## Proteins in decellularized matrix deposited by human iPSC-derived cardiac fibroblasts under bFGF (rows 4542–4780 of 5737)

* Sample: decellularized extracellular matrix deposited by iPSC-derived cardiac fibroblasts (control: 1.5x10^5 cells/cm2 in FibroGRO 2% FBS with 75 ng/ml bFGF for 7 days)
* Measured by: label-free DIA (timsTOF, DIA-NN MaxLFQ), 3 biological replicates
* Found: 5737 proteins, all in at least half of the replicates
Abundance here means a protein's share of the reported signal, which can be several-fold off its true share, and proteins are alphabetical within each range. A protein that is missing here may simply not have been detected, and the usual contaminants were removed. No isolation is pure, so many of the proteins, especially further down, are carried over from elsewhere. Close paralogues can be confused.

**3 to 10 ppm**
gene_name	protein_id	protein	usual_location
ABCB10	Q9NRK6	ATP-binding cassette sub-family B member 10, mitochondrial	mitochondrion
ABCB6	Q9NP58	ATP-binding cassette sub-family B member 6	cell membrane and mitochondrion
ABHD10	Q9NUJ1	Palmitoyl-protein thioesterase ABHD10, mitochondrial	mitochondrion
ACSS2	Q9NR19	Acetyl-coenzyme A synthetase, cytoplasmic	cytoplasm and cytosol
ACTR6	Q9GZN1	Actin-related protein 6	cytoplasm and cytoskeleton
ACTR8	Q9H981	Actin-related protein 8	nucleus and chromosome
ADAM19	Q9H013	Disintegrin and metalloproteinase domain-containing protein 19	membrane
ADGRA2	Q96PE1	Adhesion G protein-coupled receptor A2	cell membrane and cell projection
ADI1	Q9BV57	Acireductone dioxygenase	cytoplasm and nucleus
AGAP3	Q96P47	Arf-GAP with GTPase, ANK repeat and PH domain-containing protein 3	cytoplasm
AKAP17A	Q02040	A-kinase anchor protein 17A	nucleus
AKNA	Q7Z591	Microtubule organization protein AKNA	cytoplasm and cytoskeleton
ALDH1L1	O75891	Cytosolic 10-formyltetrahydrofolate dehydrogenase	cytoplasm and cytosol
AMIGO2	Q86SJ2	Amphoterin-induced protein 2	cell membrane and nucleus
ANKRD50	Q9ULJ7	Ankyrin repeat domain-containing protein 50	endosome
APAF1	O14727	Apoptotic protease-activating factor 1	cytoplasm
ARHGEF10	O15013	Rho guanine nucleotide exchange factor 10	
ARID4B	Q4LE39	AT-rich interactive domain-containing protein 4B	nucleus and cytoplasm
ARL15	Q9NXU5	ADP-ribosylation factor-like protein 15	
ARMC1	Q9NVT9	Armadillo repeat-containing protein 1	cytoplasm and mitochondrion
ARRDC1	Q8N5I2	Arrestin domain-containing protein 1	cell membrane
ATF2	P15336	Cyclic AMP-dependent transcription factor ATF-2	nucleus and cytoplasm
B4GALT4	O60513	Beta-1,4-galactosyltransferase 4	Golgi and secreted
BABAM2	Q9NXR7	BRISC and BRCA1-A complex member 2	cytoplasm and nucleus
BAG1	Q99933	BAG family molecular chaperone regulator 1	nucleus and cytoplasm
BAG5	Q9UL15	BAG family molecular chaperone regulator 5	
BCAR3	O75815	Breast cancer anti-estrogen resistance protein 3	cytoplasm and cell junction
BNC2	Q6ZN30	Zinc finger protein basonuclin-2	nucleus
BOD1L1	Q8NFC6	Biorientation of chromosomes in cell division protein 1-like 1	chromosome
BOLA2	Q9H3K6	BolA-like protein 2	cytoplasm and nucleus
C11orf54	Q9H0W9	Ester hydrolase C11orf54	nucleus and cytoplasm
C12orf57	Q99622	Protein C10	cytoplasm
C15orf40	Q8WUR7	UPF0235 protein C15orf40	
CASKIN2	Q8WXE0	Caskin-2	cytoplasm
CCDC102A	Q96A19	Coiled-coil domain-containing protein 102A	
CCDC25	Q86WR0	Coiled-coil domain-containing protein 25	cell membrane and endomembrane system
CCDC9B	Q6ZUT6	Coiled-coil domain-containing protein 9B	
CCS	O14618	Copper chaperone for superoxide dismutase	cytoplasm
CD14	P08571	Monocyte differentiation antigen CD14	cell membrane and secreted
CDCA5	Q96FF9	Sororin	nucleus and chromosome
CENPO	Q9BU64	Centromere protein O	nucleus and chromosome
CEP170B	Q9Y4F5	Centrosomal protein of 170 kDa protein B	cytoplasm and cytoskeleton
CEP350	Q5VT06	Centrosome-associated protein 350	cytoplasm and cytoskeleton
CHD8	Q9HCK8	Chromodomain-helicase-DNA-binding protein 8	nucleus
CHMP7	Q8WUX9	Charged multivesicular body protein 7	cytoplasm and nucleus
CHSY3	Q70JA7	Chondroitin sulfate synthase 3	Golgi
CILP2	Q8IUL8	Cartilage intermediate layer protein 2	secreted and extracellular space
CLDN1	O95832	Claudin-1	cell junction and tight junction
CMSS1	Q9BQ75	Protein CMSS1	
COG3	Q96JB2	Conserved oligomeric Golgi complex subunit 3	Golgi
CREB1	P16220	Cyclic AMP-responsive element-binding protein 1	nucleus
CREG1	O75629	Protein CREG1	secreted
CSNK1G3	Q9Y6M4	Casein kinase I isoform gamma-3	cytoplasm
CXCL6	P80162	C-X-C motif chemokine 6	secreted
CYB5A	P00167	Cytochrome b5	endoplasmic reticulum and microsome membrane
DAAM2	Q86T65	Disheveled-associated activator of morphogenesis 2	
DAB2IP	Q5VWQ8	Disabled homolog 2-interacting protein	cytoplasm and cell membrane
DCC	P43146	Netrin receptor DCC	membrane
DCUN1D1	Q96GG9	DCN1-like protein 1	nucleus and cytoplasm
DIP2C	Q9Y2E4	Disco-interacting protein 2 homolog C	
DSE	Q9UL01	Dermatan-sulfate epimerase	endoplasmic reticulum and Golgi
DYNC2H1	Q8NCM8	Cytoplasmic dynein 2 heavy chain 1	cytoplasm and cytoskeleton
EARS2	Q5JPH6	Nondiscriminating glutamyl-tRNA synthetase EARS2, mitochondrial	mitochondrion
ECSIT	Q9BQ95	Evolutionarily conserved signaling intermediate in Toll pathway, mitochondrial	cytoplasm and nucleus
ERCC4	Q92889	DNA repair endonuclease XPF	nucleus and chromosome
ERMP1	Q7Z2K6	Endoplasmic reticulum metallopeptidase 1	endoplasmic reticulum
ERRFI1	Q9UJM3	ERBB receptor feedback inhibitor 1	cytoplasm and cell membrane
EXTL3	O43909	Exostosin-like 3	endoplasmic reticulum and Golgi
F2R	P25116	Proteinase-activated receptor 1	cell membrane
FBP1	P09467	Fructose-1,6-bisphosphatase 1	
FCGRT	P55899	IgG receptor FcRn large subunit p51	cell membrane and endosome membrane
FHL3	Q13643	Four and a half LIM domains protein 3	nucleus and cytoplasm
FOXC2	Q99958	Forkhead box protein C2	nucleus
FYCO1	Q9BQS8	FYVE and coiled-coil domain-containing protein 1	cytoplasmic vesicle and autophagosome
GALNT4	Q8N4A0	Polypeptide N-acetylgalactosaminyltransferase 4	Golgi
GET4	Q7L5D6	Golgi to ER traffic protein 4 homolog	cytoplasm and cytosol
GLOD4	Q9HC38	Glyoxalase domain-containing protein 4	mitochondrion
GNPTG	Q9UJJ9	N-acetylglucosamine-1-phosphotransferase subunit gamma	secreted and Golgi
GPATCH4	Q5T3I0	G patch domain-containing protein 4	
GPHN	Q9NQX3	Gephyrin	postsynaptic cell membrane and cell membrane
GXYLT2	A0PJZ3	Glucoside xylosyltransferase 2	membrane
HAUS1	Q96CS2	HAUS augmin-like complex subunit 1	cytoplasm and cytoskeleton
HELLS	Q9NRZ9	Lymphoid-specific helicase	nucleus
HIC1	Q14526	Hypermethylated in cancer 1 protein	nucleus
HINT1	P49773	Adenosine 5'-monophosphoramidase HINT1	cytoplasm and nucleus
HLTF	Q14527	Helicase-like transcription factor	cytoplasm and nucleus
HPS6	Q86YV9	BLOC-2 complex member HPS6	microsome membrane and cytoplasm
HSD17B8	Q92506	(3R)-3-hydroxyacyl-CoA dehydrogenase	mitochondrion
HSPA12A	O43301	Heat shock 70 kDa protein 12A	cytoplasm and nucleus
INCENP	Q9NQS7	Inner centromere protein	nucleus and chromosome
INTS8	Q75QN2	Integrator complex subunit 8	nucleus and chromosome
IRF2BP1	Q8IU81	Interferon regulatory factor 2-binding protein 1	nucleus
ITFG1	Q8TB96	T-cell immunomodulatory protein	secreted and membrane
ITGA10	O75578	Integrin alpha-10	membrane
JUNB	P17275	Transcription factor JunB	nucleus
KATNAL1	Q9BW62	Katanin p60 ATPase-containing subunit A-like 1	cytoplasm and cytoskeleton
KCTD18	Q6PI47	BTB/POZ domain-containing protein KCTD18	
KIF15	Q9NS87	Kinesin-like protein KIF15	cytoplasm and cytoskeleton
KTI12	Q96EK9	Protein KTI12 homolog	
L3HYPDH	Q96EM0	Trans-3-hydroxy-L-proline dehydratase	
L3MBTL3	Q96JM7	Lethal(3)malignant brain tumor-like protein 3	nucleus
LAMA2	P24043	Laminin subunit alpha-2	secreted and extracellular space
LARS2	Q15031	Leucine--tRNA ligase, mitochondrial	mitochondrion
LCLAT1	Q6UWP7	Lysocardiolipin acyltransferase 1	endoplasmic reticulum
LENG8	Q96PV6	Leukocyte receptor cluster member 8	
LRIF1	Q5T3J3	Ligand-dependent nuclear receptor-interacting factor 1	chromosome and nucleus
LRP10	Q7Z4F1	Low-density lipoprotein receptor-related protein 10	membrane and coated pit
LRRC8E	Q6NSJ5	Volume-regulated anion channel subunit LRRC8E	cell membrane and endoplasmic reticulum
LTBP3	Q9NS15	Latent-transforming growth factor beta-binding protein 3	secreted and extracellular space
LYN	P07948	Tyrosine-protein kinase Lyn	cell membrane and nucleus
MCL1	Q07820	Induced myeloid leukemia cell differentiation protein Mcl-1	membrane and cytoplasm
MED17	Q9NVC6	Mediator of RNA polymerase II transcription subunit 17	nucleus
MED8	Q96G25	Mediator of RNA polymerase II transcription subunit 8	nucleus
MEX3A	A1L020	RNA-binding protein MEX3A	cytoplasm and nucleus
MFSD1	Q9H3U5	Lysosomal dipeptide transporter MFSD1	lysosome
MGP	P08493	Matrix Gla protein	secreted
MIGA1	Q8NAN2	Mitoguardin 1	mitochondrion
MMAA	Q8IVH4	Methylmalonic aciduria type A protein, mitochondrial	mitochondrion and cytoplasm
MOCS3	O95396	Adenylyltransferase and sulfurtransferase MOCS3	cytoplasm and cytosol
MSL3	Q8N5Y2	MSL complex subunit 3	nucleus
MST1	P26927	Hepatocyte growth factor-like protein	secreted
MT-CO3	P00414	Cytochrome c oxidase subunit 3	mitochondrion
MTARC2	Q969Z3	Mitochondrial amidoxime reducing component 2	mitochondrion and peroxisome
MTR	Q99707	Methionine synthase	cytoplasm
NAA40	Q86UY6	N-alpha-acetyltransferase 40	cytoplasm and nucleus
NCBP2AS2	Q69YL0	Protein NCBP2AS2	
NCK1	P16333	SH2/SH3 adapter protein NCK1	cytoplasm and endoplasmic reticulum
NCK2	O43639	Cytoplasmic protein NCK2	cytoplasm and endoplasmic reticulum
NCKIPSD	Q9NZQ3	NCK-interacting protein with SH3 domain	nucleus
NDRG1	Q92597	Protein NDRG1	cytoplasm and cytosol
NFATC2IP	Q8NCF5	NFATC2-interacting protein	nucleus and cytoplasm
NFU1	Q9UMS0	NFU1 iron-sulfur cluster scaffold homolog, mitochondrial	mitochondrion and cytoplasm
NKIRAS2	Q9NYR9	NF-kappa-B inhibitor-interacting Ras-like protein 2	cytoplasm
NOMO2	Q5JPE7	BOS complex subunit NOMO2	endoplasmic reticulum
NPHP3	Q7Z494	Nephrocystin-3	cell projection and cilium
NSD2	O96028	Histone-lysine N-methyltransferase NSD2	nucleus and chromosome
NUDT16	Q96DE0	U8 snoRNA-decapping enzyme	nucleus and nucleoplasm
NXN	Q6DKJ4	Nucleoredoxin	cytoplasm and cytosol
OFD1	O75665	Centriole and centriolar satellite protein OFD1	cytoplasm and cytoskeleton
OIT3	Q8WWZ8	Oncoprotein-induced transcript 3 protein	nucleus
PAMR1	Q6UXH9	Inactive serine protease PAMR1	secreted
PAXBP1	Q9Y5B6	PAX3- and PAX7-binding protein 1	nucleus
PCSK5	Q92824	Proprotein convertase subtilisin/kexin type 5	secreted and endomembrane system
PDCL	Q13371	Phosducin-like protein	cell projection and cilium
PHAX	Q9H814	Phosphorylated adapter RNA export protein	nucleus and nucleoplasm
PHLDA3	Q9Y5J5	Pleckstrin homology-like domain family A member 3	cytoplasm and membrane
PIGB	Q92521	GPI alpha-1,2-mannosyltransferase 3	endoplasmic reticulum
PIGO	Q8TEQ8	GPI ethanolamine phosphate transferase 3, catalytic subunit	endoplasmic reticulum
PLBD2	Q8NHP8	Putative phospholipase B-like 2	lysosome
PLK1	P53350	Serine/threonine-protein kinase PLK1	nucleus and chromosome
PLSCR1	O15162	Phospholipid scramblase 1	cell membrane and nucleus
PLXND1	Q9Y4D7	Plexin-D1	cell membrane and cell projection
POT1	Q9NUX5	Protection of telomeres protein 1	nucleus and chromosome
PPAT	Q06203	Amidophosphoribosyltransferase	
PPIL2	Q13356	RING-type E3 ubiquitin-protein ligase PPIL2	nucleus
PPIL4	Q8WUA2	Peptidyl-prolyl cis-trans isomerase-like 4	nucleus
PPP1R7	Q15435	Protein phosphatase 1 regulatory subunit 7	nucleus
PPP2R5A	Q15172	Serine/threonine-protein phosphatase 2A 56 kDa regulatory subunit alpha isoform	cytoplasm and nucleus
PPP4R3A	Q6IN85	Serine/threonine-protein phosphatase 4 regulatory subunit 3A	cytoplasm and cytoskeleton
PRPF38B	Q5VTL8	Pre-mRNA-splicing factor 38B	nucleus
PSMG1	O95456	Proteasome assembly chaperone 1	cytoplasm and endoplasmic reticulum
PSRC1	Q6PGN9	Proline/serine-rich coiled-coil protein 1	cytoplasm and cytoskeleton
PTN	P21246	Pleiotrophin	secreted
PTRH1	Q86Y79	Peptidyl-tRNA hydrolase	
PVR	P15151	Poliovirus receptor	cell membrane and secreted
RABGEF1	Q9UJ41	Rab5 GDP/GTP exchange factor	cytoplasm and early endosome
RBM12B	Q8IXT5	RNA-binding protein 12B	
RBM45	Q8IUH3	RNA-binding protein 45	cytoplasm and nucleus
RCN3	Q96D15	Reticulocalbin-3	endoplasmic reticulum
REEP4	Q9H6H4	Receptor expression-enhancing protein 4	endoplasmic reticulum
RMDN2	Q96LZ7	Regulator of microtubule dynamics protein 2	membrane and cytoplasm
RMND5A	Q9H871	E3 ubiquitin-protein transferase RMND5A	nucleus and nucleoplasm
RNF214	Q8ND24	RING finger protein 214	
RUFY3	Q7L099	Protein RUFY3	cytoplasm and endomembrane system
SAMD9	Q5K651	Sterile alpha motif domain-containing protein 9	cytoplasm
SBNO1	A3KN83	Protein strawberry notch homolog 1	nucleus
SCPEP1	Q9HB40	Retinoid-inducible serine carboxypeptidase	secreted
SETD1A	O15047	Histone-lysine N-methyltransferase SETD1A	nucleus and chromosome
SGF29	Q96ES7	SAGA-associated factor 29	nucleus
SLC20A2	Q08357	Sodium-dependent phosphate transporter 2	cell membrane and apical cell membrane
SLC25A15	Q9Y619	Mitochondrial ornithine transporter 1	mitochondrion
SLC25A40	Q8TBP6	Mitochondrial glutathione transporter SLC25A40	mitochondrion
SMG9	Q9H0W8	Nonsense-mediated mRNA decay factor SMG9	
SNX14	Q9Y5W7	Sorting nexin-14	lysosome and late endosome membrane
SNX17	Q15036	Sorting nexin-17	cytoplasm and early endosome
SNX33	Q8WV41	Sorting nexin-33	cytoplasm and cytosol
SPAG5	Q96R06	Sperm-associated antigen 5	cytoplasm and cytoskeleton
SPG11	Q96JI7	Spatacsin	cytoplasm and cytosol
ST7	Q9NRC1	Suppressor of tumorigenicity 7 protein	membrane
STX8	Q9UNK0	Syntaxin-8	membrane
SUGCT	Q9HAC7	Succinyl-CoA:glutarate CoA-transferase	mitochondrion
SURF6	O75683	Surfeit locus protein 6	nucleus and nucleoplasm
TAF15	Q92804	TATA-binding protein-associated factor 2N	nucleus and cytoplasm
TAF5L	O75529	TAF5-like RNA polymerase II p300/CBP-associated factor-associated factor 65 kDa subunit 5L	nucleus
TAF8	Q7Z7C8	Transcription initiation factor TFIID subunit 8	nucleus and cytoplasm
TAP2	Q03519	Antigen peptide transporter 2	endoplasmic reticulum
TBC1D13	Q9NVG8	TBC1 domain family member 13	membrane and cytoplasm
TBC1D23	Q9NUY8	TBC1 domain family member 23	Golgi and cytoplasmic vesicle
TCAF1	Q9Y4C2	TRPM8 channel-associated factor 1	cell membrane
TENT4B	Q8NDF8	Terminal nucleotidyltransferase 4B	nucleus and nucleolus
TGOLN2	O43493	Trans-Golgi network integral membrane protein 2	cell membrane and Golgi
TIMMDC1	Q9NPL8	Complex I assembly factor TIMMDC1, mitochondrial	mitochondrion
TKFC	Q3LXA3	Triokinase/FMN cyclase	
TMCO3	Q6UWJ1	Transmembrane and coiled-coil domain-containing protein 3	membrane
TMEM147	Q9BVK8	BOS complex subunit TMEM147	endoplasmic reticulum and nucleus
TMEM87A	Q8NBN3	Transmembrane protein 87A	cell membrane and Golgi
TNFRSF10D	Q9UBN6	Tumor necrosis factor receptor superfamily member 10D	membrane
TNPO2	O14787	Transportin-2	cytoplasm and nucleus
TNRC6A	Q8NDV7	Trinucleotide repeat-containing gene 6A protein	cytoplasm and p-body
TNS2	Q63HR2	Tensin-2	cell junction and focal adhesion
TP53RK	Q96S44	EKC/KEOPS complex subunit TP53RK	cytoplasm and nucleus
TPCN1	Q9ULQ1	Two pore channel protein 1	lysosome and endosome membrane
TRAPPC8	Q9Y2L5	Trafficking protein particle complex subunit 8	Golgi
TRIB3	Q96RU7	Tribbles homolog 3	nucleus
TRIM16	O95361	Tripartite motif-containing protein 16	cytoplasm
TRIM33	Q9UPN9	E3 ubiquitin-protein ligase TRIM33	nucleus
TRIM47	Q96LD4	E3 ubiquitin-protein ligase TRIM47	cytoplasm and nucleus
TRMT1L	Q7Z2T5	tRNA (guanine(27)-N(2))-dimethyltransferase	nucleus and nucleolus
TRMT2A	Q8IZ69	tRNA (uracil-5-)-methyltransferase homolog A	cytoplasm and cytosol
TTC28	Q96AY4	Tetratricopeptide repeat protein 28	cytoplasm and cytoskeleton
TTF2	Q9UNY4	Transcription termination factor 2	cytoplasm and nucleus
TUBGCP6	Q96RT7	Gamma-tubulin complex component 6	cytoplasm and cytoskeleton
TUFT1	Q9NNX1	Tuftelin	secreted
TULP3	O75386	Tubby-related protein 3	nucleus and cell membrane
TXNDC12	O95881	Thioredoxin domain-containing protein 12	endoplasmic reticulum
UBE2O	Q9C0C9	(E3-independent) E2 ubiquitin-conjugating enzyme	cytoplasm and nucleus
UBXN7	O94888	UBX domain-containing protein 7	nucleus
USP34	Q70CQ2	Ubiquitin carboxyl-terminal hydrolase 34	
USP4	Q13107	Ubiquitin carboxyl-terminal hydrolase 4	cytoplasm and nucleus
USP47	Q96K76	Ubiquitin carboxyl-terminal hydrolase 47	cytoplasm
VAV2	P52735	Guanine nucleotide exchange factor VAV2	
VMA22	Q96NT0	Vacuolar ATPase assembly protein VMA22	endosome and lysosome
WAPL	Q7Z5K2	Wings apart-like protein homolog	nucleus and chromosome
WDR45B	Q5MNZ6	WD repeat domain phosphoinositide-interacting protein 3	preautophagosomal structure and lysosome
WDR6	Q9NNW5	tRNA (34-2'-O)-methyltransferase regulator WDR6	cytoplasm
ZNF146	Q15072	Zinc finger protein OZF	nucleus
ZNF22	P17026	Zinc finger protein 22	nucleus
ZNRD2	O60232	Protein ZNRD2	cytoplasm
ZZEF1	O43149	Zinc finger ZZ-type and EF-hand domain-containing protein 1	